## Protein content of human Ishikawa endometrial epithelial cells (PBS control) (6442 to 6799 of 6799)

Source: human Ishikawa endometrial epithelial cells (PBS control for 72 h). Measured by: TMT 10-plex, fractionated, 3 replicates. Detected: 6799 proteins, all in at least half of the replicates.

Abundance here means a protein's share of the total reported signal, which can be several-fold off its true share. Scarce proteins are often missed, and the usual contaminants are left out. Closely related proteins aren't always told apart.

Multivesicular body subunit 12B (MVB12B): 1.4 ppm; Actin-related protein 5 (ACTR5): 1.4 ppm; PX domain-containing protein kinase-like protein (PXK): 1.4 ppm; Uncharacterized protein C1orf122 (C1orf122): 1.4 ppm; Leucine-rich repeats and immunoglobulin-like domains protein 2 (LRIG2): 1.4 ppm; Protrudin (ZFYVE27): 1.4 ppm; Terminal nucleotidyltransferase 4B (TENT4B): 1.4 ppm; Protocadherin-9 (PCDH9): 1.4 ppm; Histone-lysine N-methyltransferase SETD7 (SETD7): 1.4 ppm; Sorting nexin-8 (SNX8): 1.4 ppm; Beta-1,4-galactosyltransferase 1 (B4GALT1): 1.4 ppm; Serine/threonine-protein phosphatase 2A 65 kDa regulatory subunit A beta isoform (PPP2R1B): 1.4 ppm; ADP-ribosylation factor-like protein 15 (ARL15): 1.4 ppm; [Pyruvate dehydrogenase [acetyl-transferring]]-phosphatase 2, mitochondrial (PDP2): 1.4 ppm; Spindle and kinetochore-associated protein 3 (SKA3): 1.4 ppm; Ubiquilin-2 (UBQLN2): 1.4 ppm; ETS domain-containing protein Elk-1 (ELK1): 1.4 ppm; Microtubule cross-linking factor 1 (MTCL1): 1.4 ppm; Probable ATP-dependent RNA helicase DDX60 (DDX60): 1.4 ppm; Prefoldin subunit 4 (PFDN4): 1.4 ppm; FHF complex subunit HOOK interacting protein 2A (FHIP2A): 1.4 ppm; Bromodomain and PHD finger-containing protein 3 (BRPF3): 1.4 ppm; CXXC-type zinc finger protein 1 (CXXC1): 1.4 ppm; Low-density lipoprotein receptor-related protein 8 (LRP8): 1.4 ppm; Kelch repeat and BTB domain-containing protein 11 (KBTBD11): 1.4 ppm; Zinc finger CCCH domain-containing protein 10 (ZC3H10): 1.4 ppm; Activating signal cointegrator 1 complex subunit 1 (ASCC1): 1.4 ppm; Mitotic-spindle organizing protein 2B (MZT2B): 1.4 ppm; von Willebrand factor A domain-containing protein 5A (VWA5A): 1.4 ppm.
Stromal interaction molecule 2 (STIM2): 1.4 ppm; Sodium channel and clathrin linker 1 (SCLT1): 1.4 ppm; BCLAF1 and THRAP3 family member 3 (BCLAF3): 1.4 ppm; Ligand-dependent nuclear receptor-interacting factor 1 (LRIF1): 1.3 ppm; Tetratricopeptide repeat protein 14 (TTC14): 1.3 ppm; La-related protein 6 (LARP6): 1.3 ppm; Peroxisomal biogenesis factor 3 (PEX3): 1.3 ppm; Protocadherin gamma-C3 (PCDHGC3): 1.3 ppm; Dynein axonemal heavy chain 5 (DNAH5): 1.3 ppm; Metalloproteinase inhibitor 1 (TIMP1): 1.3 ppm; Transmembrane protein 222 (TMEM222): 1.3 ppm; Tandem C2 domains nuclear protein (TC2N): 1.3 ppm; Noelin (OLFM1): 1.3 ppm; Protein FAM83B (FAM83B): 1.3 ppm; Derlin-2 (DERL2): 1.3 ppm; Mitogen-activated protein kinase kinase kinase 6 (MAP3K6): 1.3 ppm; Formin-1 (FMN1): 1.3 ppm; Mitochondrial mRNA pseudouridine synthase RPUSD3 (RPUSD3): 1.3 ppm; Peptidyl-glycine alpha-amidating monooxygenase (PAM): 1.3 ppm; Zinc finger protein 106 (ZNF106): 1.3 ppm; Aldehyde dehydrogenase 1A1 (ALDH1A1): 1.3 ppm; Ankyrin repeat domain-containing protein SOWAHA (SOWAHA): 1.3 ppm; UDP-N-acetylglucosamine transferase subunit ALG13 (ALG13): 1.3 ppm; Frizzled-5 (FZD5): 1.3 ppm; Pleckstrin homology domain-containing family O member 1 (PLEKHO1): 1.3 ppm; Peroxisomal leader peptide-processing protease (TYSND1): 1.3 ppm; NADH dehydrogenase [ubiquinone] flavoprotein 2, mitochondrial (NDUFV2): 1.3 ppm; Zinc finger protein 33B (ZNF33B): 1.3 ppm; Dual specificity testis-specific protein kinase 2 (TESK2): 1.3 ppm.
MAU2 chromatid cohesion factor homolog (MAU2): 1.3 ppm; Ankyrin repeat domain-containing protein 27 (ANKRD27): 1.3 ppm; Rho-related GTP-binding protein RhoF (RHOF): 1.3 ppm; Neuralized-like protein 4 (NEURL4): 1.3 ppm; Phosphatidylinositol 4-phosphate 3-kinase C2 domain-containing subunit beta (PIK3C2B): 1.3 ppm; Protein sidekick-1 (SDK1): 1.3 ppm; Integral membrane protein GPR180 (GPR180): 1.3 ppm; 85/88 kDa calcium-independent phospholipase A2 (PLA2G6): 1.3 ppm; Fatty-acid amide hydrolase 1 (FAAH): 1.3 ppm; Zinc finger BED domain-containing protein 4 (ZBED4): 1.3 ppm; Ribonuclease H2 subunit C (RNASEH2C): 1.3 ppm; Tropomyosin beta chain (TPM2): 1.3 ppm; Polypyrimidine tract-binding protein 2 (PTBP2): 1.2 ppm; Guanine nucleotide exchange factor VAV3 (VAV3): 1.2 ppm; Ferritin heavy chain (FTH1): 1.2 ppm; DBH-like monooxygenase protein 1 (MOXD1): 1.2 ppm; Transcriptional adapter 2-beta (TADA2B): 1.2 ppm; Lysophosphatidylcholine acyltransferase 2 (LPCAT2): 1.2 ppm; AF4/FMR2 family member 1 (AFF1): 1.2 ppm; Integrator complex assembly factor WDR73 (WDR73): 1.2 ppm; Seizure 6-like protein 2 (SEZ6L2): 1.2 ppm; Centrosomal protein of 63 kDa (CEP63): 1.2 ppm; tRNA N(3)-cytidine methyltransferase METTL8, mitochondrial (METTL8): 1.2 ppm; Hyccin 2 (HYCC2): 1.2 ppm; Peflin (PEF1): 1.2 ppm; Glutamate receptor-interacting protein 1 (GRIP1): 1.2 ppm; POTE ankyrin domain family member F (POTEF): 1.2 ppm; Ras-related protein Rab-3A (RAB3A): 1.2 ppm; BTB/POZ domain-containing protein 2 (BTBD2): 1.2 ppm.
Alpha/beta hydrolase domain-containing protein 17B (ABHD17B): 1.2 ppm; Chromobox protein homolog 6 (CBX6): 1.2 ppm; Cyclic AMP-dependent transcription factor ATF-6 beta (ATF6B): 1.2 ppm; Protein NCBP2AS2 (NCBP2AS2): 1.2 ppm; PHD finger protein 1 (PHF1): 1.2 ppm; SAM and SH3 domain-containing protein 1 (SASH1): 1.2 ppm; Vesicle transport protein SFT2B (SFT2D2): 1.1 ppm; DENN domain-containing protein 1B (DENND1B): 1.1 ppm; UPF0415 protein C7orf25 (C7orf25): 1.1 ppm; Peroxisome proliferator-activated receptor delta (PPARD): 1.1 ppm; Prostate tumor-overexpressed gene 1 protein (PTOV1): 1.1 ppm; Ribulose-phosphate 3-epimerase (RPE): 1.1 ppm; Glutamate dehydrogenase 2, mitochondrial (GLUD2): 1.1 ppm; Protein FAM107B (FAM107B): 1.1 ppm; Fanconi anemia group J protein (BRIP1): 1.1 ppm; F-box/WD repeat-containing protein 8 (FBXW8): 1.1 ppm; Mitoguardin 1 (MIGA1): 1.1 ppm; Protein Wnt-7a (WNT7A): 1.1 ppm; Spindlin interactor and repressor of chromatin-binding protein (SPINDOC): 1.1 ppm; Coiled-coil-helix-coiled-coil-helix domain-containing protein 7 (CHCHD7): 1.1 ppm; Amine oxidase [flavin-containing] A (MAOA): 1.1 ppm; TBC1 domain family member 20 (TBC1D20): 1.1 ppm; Protein SHQ1 homolog (SHQ1): 1.1 ppm; Aryl hydrocarbon receptor (AHR): 1.1 ppm; Eukaryotic translation initiation factor 5A-2 (EIF5A2): 1.1 ppm; INO80 complex subunit C (INO80C): 1.1 ppm; Putative ribosome-binding factor A, mitochondrial (RBFA): 1.1 ppm; E3 ubiquitin-protein ligase RNF168 (RNF168): 1.1 ppm; FAST kinase domain-containing protein 1, mitochondrial (FASTKD1): 1.1 ppm.
F-box only protein 9 (FBXO9): 1.1 ppm; Phospholipid transfer protein (PLTP): 1.1 ppm; E3 ubiquitin-protein ligase RAD18 (RAD18): 1.1 ppm; [Pyruvate dehydrogenase (acetyl-transferring)] kinase isozyme 1, mitochondrial (PDK1): 1.1 ppm; RUN and FYVE domain-containing protein 2 (RUFY2): 1.1 ppm; DNA helicase MCM9 (MCM9): 1.1 ppm; Volume-regulated anion channel subunit LRRC8C (LRRC8C): 1.1 ppm; Rho GTPase-activating protein 39 (ARHGAP39): 1.1 ppm; Short transient receptor potential channel 4-associated protein (TRPC4AP): 1.1 ppm; Capping protein, Arp2/3 and myosin-I linker protein 2 (CARMIL2): 1.1 ppm; Cytoplasmic dynein 2 light intermediate chain 1 (DYNC2LI1): 1.1 ppm; Leucine-rich repeat-containing protein 14 (LRRC14): 1.1 ppm; Transcription factor 20 (TCF20): 1.1 ppm; Dystonin (DST): 1 ppm; Enhancer of polycomb homolog 2 (EPC2): 1 ppm; Peroxisomal membrane protein PEX13 (PEX13): 1 ppm; Speckle targeted PIP5K1A-regulated poly(A) polymerase (TUT1): 1 ppm; UV radiation resistance-associated gene protein (UVRAG): 1 ppm; DNA replication ATP-dependent helicase/nuclease DNA2 (DNA2): 1 ppm; Protein DENND6A (DENND6A): 1 ppm; CCR4-NOT transcription complex subunit 11 (CNOT11): 1 ppm; Kelch-like protein 12 (KLHL12): 1 ppm; HEAT repeat-containing protein 6 (HEATR6): 1 ppm; Myb/SANT-like DNA-binding domain-containing protein 4 (MSANTD4): 1 ppm; Cerebellar degeneration-related protein 2 (CDR2): 1 ppm; F-box only protein 38 (FBXO38): 1 ppm; Dual specificity tyrosine-phosphorylation-regulated kinase 2 (DYRK2): 0.99 ppm; Histone-lysine N-methyltransferase SETD5 (SETD5): 0.99 ppm; Glycerol-3-phosphate acyltransferase 1, mitochondrial (GPAM): 0.98 ppm.
Amyloid beta precursor protein binding family B member 1 (APBB1): 0.98 ppm; Mediator of RNA polymerase II transcription subunit 22 (MED22): 0.98 ppm; Ewing's tumor-associated antigen 1 (ETAA1): 0.98 ppm; Protein FAM83G (FAM83G): 0.98 ppm; Ubiquilin-1 (UBQLN1): 0.97 ppm; Ankyrin repeat domain-containing protein 12 (ANKRD12): 0.97 ppm; Ras-related protein Rab-40C (RAB40C): 0.97 ppm; BBSome complex member BBS7 (BBS7): 0.95 ppm; RANBP2-like and GRIP domain-containing protein 1 (RGPD1): 0.95 ppm; Zinc finger and BTB domain-containing protein 10 (ZBTB10): 0.95 ppm; Tetratricopeptide repeat protein 27 (TTC27): 0.95 ppm; Bone morphogenetic protein 8B (BMP8B): 0.95 ppm; Lysine-specific demethylase 4C (KDM4C): 0.94 ppm; Protein cereblon (CRBN): 0.94 ppm; Coiled-coil domain-containing protein 28A (CCDC28A): 0.94 ppm; Protein jagged-2 (JAG2): 0.94 ppm; Zinc finger protein RFP (TRIM27): 0.94 ppm; Zinc finger and BTB domain-containing protein 7B (ZBTB7B): 0.94 ppm; F-box only protein 21 (FBXO21): 0.94 ppm; Spermatogenesis-associated protein 2-like protein (SPATA2L): 0.93 ppm; Creatine kinase S-type, mitochondrial (CKMT2): 0.93 ppm; tRNA wybutosine-synthesizing protein 4 (LCMT2): 0.92 ppm; BTB/POZ domain-containing adapter for CUL3-mediated RhoA degradation protein 1 (KCTD13): 0.92 ppm; Tumor suppressor candidate gene 1 protein (TUSC1): 0.91 ppm; Thioredoxin reductase-like selenoprotein T (SELENOT): 0.91 ppm; MARVEL domain-containing protein 3 (MARVELD3): 0.91 ppm; Transcription initiation factor IIA subunit 1 (GTF2A1): 0.91 ppm; DNA-directed RNA polymerase III subunit RPC8 (POLR3H): 0.91 ppm; Holliday junction recognition protein (HJURP): 0.9 ppm.
Tyrosine-protein phosphatase non-receptor type 14 (PTPN14): 0.9 ppm; Latent-transforming growth factor beta-binding protein 3 (LTBP3): 0.9 ppm; NEDD8-conjugating enzyme UBE2F (UBE2F): 0.89 ppm; Leucine-rich repeat and calponin homology domain-containing protein 4 (LRCH4): 0.89 ppm; Selenocysteine insertion sequence-binding protein 2-like (SECISBP2L): 0.89 ppm; Zinc finger protein 711 (ZNF711): 0.89 ppm; tRNA pseudouridine synthase Pus10 (PUS10): 0.89 ppm; Neurocalcin-delta (NCALD): 0.89 ppm; Ankyrin repeat and IBR domain-containing protein 1 (ANKIB1): 0.88 ppm; DNA-directed RNA polymerase III subunit RPC6 (POLR3F): 0.88 ppm; Phagosome assembly factor 1 (PHAF1): 0.88 ppm; Tetratricopeptide repeat protein 39A (TTC39A): 0.87 ppm; StAR-related lipid transfer protein 13 (STARD13): 0.86 ppm; Kelch-like protein 11 (KLHL11): 0.86 ppm; OTU domain-containing protein 3 (OTUD3): 0.86 ppm; Thiamine-triphosphatase (THTPA): 0.86 ppm; Lymphoid enhancer-binding factor 1 (LEF1): 0.85 ppm; Zinc finger protein GLIS3 (GLIS3): 0.84 ppm; Terminal uridylyltransferase 4 (TUT4): 0.84 ppm; Iron-sulfur cluster co-chaperone protein HscB (HSCB): 0.84 ppm; Calcium/calmodulin-dependent protein kinase type IV (CAMK4): 0.84 ppm; Leucine-rich repeat-containing protein 42 (LRRC42): 0.84 ppm; DGAT1/2-independent enzyme synthesizing storage lipids (TMEM68): 0.84 ppm; Pleckstrin homology domain-containing family H member 3 (PLEKHH3): 0.84 ppm; E3 SUMO-protein ligase PIAS1 (PIAS1): 0.83 ppm; ATP-dependent DNA helicase Q4 (RECQL4): 0.83 ppm; DNA replication complex GINS protein PSF3 (GINS3): 0.83 ppm; Transcription regulator protein BACH1 (BACH1): 0.83 ppm; Breast cancer metastasis-suppressor 1 (BRMS1): 0.82 ppm.
Semaphorin-4C (SEMA4C): 0.82 ppm; VWFA and cache domain-containing protein 1 (CACHD1): 0.81 ppm; DNA polymerase subunit gamma-1 (POLG): 0.81 ppm; Actin, alpha cardiac muscle 1 (ACTC1): 0.81 ppm; Phosphatidylinositol 4,5-bisphosphate 3-kinase catalytic subunit beta isoform (PIK3CB): 0.81 ppm; GTP-binding protein 8 (GTPBP8): 0.81 ppm; Transcriptional coactivator YAP1 (YAP1): 0.81 ppm; Outer dynein arm-docking complex subunit 4 (ODAD4): 0.81 ppm; Zinc finger HIT domain-containing protein 2 (ZNHIT2): 0.81 ppm; Protein fem-1 homolog B (FEM1B): 0.81 ppm; Death domain-containing protein CRADD (CRADD): 0.81 ppm; Inositol-trisphosphate 3-kinase C (ITPKC): 0.81 ppm; Actin remodeling regulator NHS (NHS): 0.8 ppm; Pleckstrin homology domain-containing family M member 1 (PLEKHM1): 0.8 ppm; Signal-induced proliferation-associated 1-like protein 2 (SIPA1L2): 0.8 ppm; Mitochondrial basic amino acids transporter (SLC25A29): 0.8 ppm; Probable RNA-binding protein EIF1AD (EIF1AD): 0.8 ppm; Chromodomain-helicase-DNA-binding protein 9 (CHD9): 0.8 ppm; Next to BRCA1 gene 1 protein (NBR1): 0.8 ppm; Putative histone H2B type 2-C (H2BC20P): 0.8 ppm; rRNA N(6)-adenosine-methyltransferase ZCCHC4 (ZCCHC4): 0.79 ppm; Plexin-A3 (PLXNA3): 0.79 ppm; Homeobox-containing protein 1 (HMBOX1): 0.78 ppm; Enkurin domain-containing protein 1 (ENKD1): 0.78 ppm; Protein phosphatase 1 regulatory subunit 3D (PPP1R3D): 0.78 ppm; Huntingtin-interacting protein K (HYPK): 0.77 ppm; Arylamine N-acetyltransferase 1 (NAT1): 0.77 ppm; Probable RNA polymerase II nuclear localization protein SLC7A6OS (SLC7A6OS): 0.77 ppm; Cochlin (COCH): 0.77 ppm.
Presenilin-associated rhomboid-like protein, mitochondrial (PARL): 0.76 ppm; Probable ATP-dependent RNA helicase DDX43 (DDX43): 0.76 ppm; Nucleoside diphosphate-linked moiety X motif 6 (NUDT6): 0.76 ppm; Malignant fibrous histiocytoma-amplified sequence 1 (MFHAS1): 0.76 ppm; Pyridine nucleotide-disulfide oxidoreductase domain-containing protein 1 (PYROXD1): 0.76 ppm; A-kinase anchor protein 10, mitochondrial (AKAP10): 0.75 ppm; Keratin 8 pseudogene 11 (KRT8P11): 0.75 ppm; Zinc finger and BTB domain-containing protein 24 (ZBTB24): 0.72 ppm; BET1 homolog (BET1): 0.72 ppm; Tudor-interacting repair regulator protein (NUDT16L1): 0.72 ppm; Ankyrin repeat domain-containing protein 13C (ANKRD13C): 0.72 ppm; Serine/threonine-protein phosphatase 2A 56 kDa regulatory subunit beta isoform (PPP2R5B): 0.72 ppm; Runt-related transcription factor 3 (RUNX3): 0.71 ppm; B-cell scaffold protein with ankyrin repeats (BANK1): 0.71 ppm; Membrane-bound glycerophospholipid O-acyltransferase 2 (MBOAT2): 0.71 ppm; E3 ubiquitin-protein ligase RNF113A (RNF113A): 0.7 ppm; FERM, ARHGEF and pleckstrin domain-containing protein 2 (FARP2): 0.7 ppm; Sestrin-2 (SESN2): 0.7 ppm; Zinc finger protein 579 (ZNF579): 0.7 ppm; Sulfhydryl oxidase 1 (QSOX1): 0.69 ppm; Tubulin alpha-1B chain (TUBA1B): 0.69 ppm; Ashwin (C2orf49): 0.69 ppm; B-cell lymphoma/leukemia 10 (BCL10): 0.69 ppm; Diacylglycerol kinase theta (DGKQ): 0.69 ppm; Peregrin (BRPF1): 0.68 ppm; Transmembrane gamma-carboxyglutamic acid protein 3 (PRRG3): 0.68 ppm; Phosphatidylinositol 3,4,5-trisphosphate-dependent Rac exchanger 1 protein (PREX1): 0.67 ppm; E3 ubiquitin-protein ligase SMURF2 (SMURF2): 0.67 ppm; Probable ATP-dependent RNA helicase DHX35 (DHX35): 0.67 ppm.
Protocadherin beta-11 (PCDHB11): 0.67 ppm; Cytohesin-3 (CYTH3): 0.66 ppm; Large ribosomal subunit protein uL10m (MRPL10): 0.65 ppm; Dimethyladenosine transferase 1, mitochondrial (TFB1M): 0.65 ppm; Transient receptor potential cation channel subfamily V member 4 (TRPV4): 0.65 ppm; Kelch-like protein 26 (KLHL26): 0.65 ppm; Alpha-methylacyl-CoA racemase (AMACR): 0.65 ppm; Transducin-like enhancer protein 2 (TLE2): 0.63 ppm; TBC1 domain family member 2A (TBC1D2): 0.63 ppm; Tetratricopeptide repeat protein 31 (TTC31): 0.63 ppm; Serologically defined colon cancer antigen 8 (SDCCAG8): 0.63 ppm; Succinyl-CoA:glutarate CoA-transferase (SUGCT): 0.62 ppm; Zinc finger protein 516 (ZNF516): 0.62 ppm; RANBP2-like and GRIP domain-containing protein 5/6 (RGPD5): 0.61 ppm; MAP/microtubule affinity-regulating kinase 4 (MARK4): 0.61 ppm; Ethanolaminephosphotransferase 1 (SELENOI): 0.61 ppm; Succinate dehydrogenase assembly factor 1, mitochondrial (SDHAF1): 0.61 ppm; Zinc finger protein Rlf (RLF): 0.61 ppm; Netrin-1 (NTN1): 0.61 ppm; WD repeat and FYVE domain-containing protein 3 (WDFY3): 0.61 ppm; Eukaryotic translation initiation factor 1b (EIF1B): 0.6 ppm; Polyadenylate-binding protein 5 (PABPC5): 0.6 ppm; NK-tumor recognition protein (NKTR): 0.6 ppm; Fanconi-associated nuclease 1 (FAN1): 0.6 ppm; Carboxypeptidase E (CPE): 0.6 ppm; Zinc finger protein 652 (ZNF652): 0.59 ppm; Coiled-coil alpha-helical rod protein 1 (CCHCR1): 0.59 ppm; DNA repair-scaffolding protein (SPIDR): 0.59 ppm; Amyloid-beta A4 precursor protein-binding family A member 2 (APBA2): 0.59 ppm.
Selenoprotein K (SELENOK): 0.59 ppm; Eukaryotic translation initiation factor 2-alpha kinase 1 (EIF2AK1): 0.59 ppm; Transmembrane protein 128 (TMEM128): 0.58 ppm; Trafficking kinesin-binding protein 2 (TRAK2): 0.58 ppm; Syntaxin-19 (STX19): 0.58 ppm; Mitogen-activated protein kinase kinase kinase 3 (MAP3K3): 0.57 ppm; Disintegrin and metalloproteinase domain-containing protein 15 (ADAM15): 0.57 ppm; Protocadherin gamma-C4 (PCDHGC4): 0.57 ppm; BCL-6 corepressor-like protein 1 (BCORL1): 0.57 ppm; Tropomodulin-2 (TMOD2): 0.56 ppm; Galectin-related protein (LGALSL): 0.56 ppm; Adhesion G protein-coupled receptor E5 (ADGRE5): 0.55 ppm; p53-induced death domain-containing protein 1 (PIDD1): 0.55 ppm; Ceramide-1-phosphate transfer protein (CPTP): 0.55 ppm; Platelet-derived growth factor C (PDGFC): 0.54 ppm; DNA excision repair protein ERCC-6-like 2 (ERCC6L2): 0.54 ppm; Endonuclease/exonuclease/phosphatase family domain-containing protein 1 (EEPD1): 0.54 ppm; Paralemmin-3 (PALM3): 0.54 ppm; Protein ABHD13 (ABHD13): 0.53 ppm; Probable imidazolonepropionase (AMDHD1): 0.53 ppm; Sorting nexin-13 (SNX13): 0.52 ppm; 3'-5' exoribonuclease HELZ2 (HELZ2): 0.52 ppm; Spindlin-3 (SPIN3): 0.52 ppm; Protein prenyltransferase alpha subunit repeat-containing protein 1 (PTAR1): 0.51 ppm; Caspase-9 (CASP9): 0.51 ppm; Vacuole membrane protein 1 (VMP1): 0.51 ppm; Integrin beta-6 (ITGB6): 0.51 ppm; COMM domain-containing protein 10 (COMMD10): 0.51 ppm; Rabenosyn-5 (RBSN): 0.51 ppm.
INO80 complex subunit D (INO80D): 0.5 ppm; Anoctamin-8 (ANO8): 0.5 ppm; PAXIP1-associated glutamate-rich protein 1 (PAGR1): 0.5 ppm; Cell division control protein 45 homolog (CDC45): 0.5 ppm; Dystrophin (DMD): 0.49 ppm; Uncharacterized protein KIAA0232 (KIAA0232): 0.49 ppm; Fanconi anemia group G protein (FANCG): 0.49 ppm; Proprotein convertase subtilisin/kexin type 6 (PCSK6): 0.48 ppm; Dystrobrevin alpha (DTNA): 0.48 ppm; E3 ubiquitin-protein ligase TRIM41 (TRIM41): 0.48 ppm; Synaptopodin (SYNPO): 0.47 ppm; Intercellular adhesion molecule 5 (ICAM5): 0.47 ppm; Nucleoside diphosphate kinase 6 (NME6): 0.47 ppm; Caskin-1 (CASKIN1): 0.47 ppm; AP-5 complex subunit beta-1 (AP5B1): 0.47 ppm; Kelch-like protein 9 (KLHL9): 0.46 ppm; ADP-ribosylation factor-like protein 13B (ARL13B): 0.46 ppm; Contactin-associated protein 1 (CNTNAP1): 0.46 ppm; Zinc finger and BTB domain-containing protein 46 (ZBTB46): 0.46 ppm; DNA polymerase epsilon subunit 4 (POLE4): 0.46 ppm; Very low-density lipoprotein receptor (VLDLR): 0.45 ppm; Pre-mRNA-splicing factor CWC25 homolog (CWC25): 0.45 ppm; Tubulin alpha-8 chain (TUBA8): 0.45 ppm; Vasculin-like protein 1 (GPBP1L1): 0.44 ppm; CDK5 and ABL1 enzyme substrate 2 (CABLES2): 0.44 ppm; Spindlin-4 (SPIN4): 0.44 ppm; Protein broad-minded (TBC1D32): 0.44 ppm; Protein THEMIS2 (THEMIS2): 0.44 ppm; Microtubule-associated protein 9 (MAP9): 0.43 ppm.
Leiomodin-1 (LMOD1): 0.43 ppm; Fanconi anemia group A protein (FANCA): 0.42 ppm; Striatin-interacting protein 2 (STRIP2): 0.42 ppm; Transcription factor ETV6 (ETV6): 0.41 ppm; Lactadherin (MFGE8): 0.41 ppm; Transcription factor E4F1 (E4F1): 0.4 ppm; 3'-5' RNA nuclease TATDN2 (TATDN2): 0.4 ppm; Metal transporter CNNM2 (CNNM2): 0.4 ppm; Ras-related protein Rap-2c (RAP2C): 0.4 ppm; Methylcytosine dioxygenase TET3 (TET3): 0.39 ppm.